## G0YP42, Anti-human Langerin 2G3 lambda chain, Mus musculus

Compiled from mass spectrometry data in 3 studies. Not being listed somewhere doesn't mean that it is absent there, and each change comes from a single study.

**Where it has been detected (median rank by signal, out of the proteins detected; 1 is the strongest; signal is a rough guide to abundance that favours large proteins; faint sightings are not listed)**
- feces (Mus musculus with microbial community) | #82 of 170 (1 study)
- tendon | #1500 of 2300 (1 study)
- B cells | #4100 of 7500 (1 study)

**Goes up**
- splenic CD23+ B cells from mice, purified and stimulated in vitro; TLR9 ligand added vs none, in wild-type B cells stimulated with anti-IgM and anti-CD40: 2.6× (n=4)
- splenic CD23+ B cells from mice, purified and stimulated in vitro; TLR9 ligand added vs none, in Rock1 knockout B cells stimulated with anti-IgM and anti-CD40: 2.5× (n=4)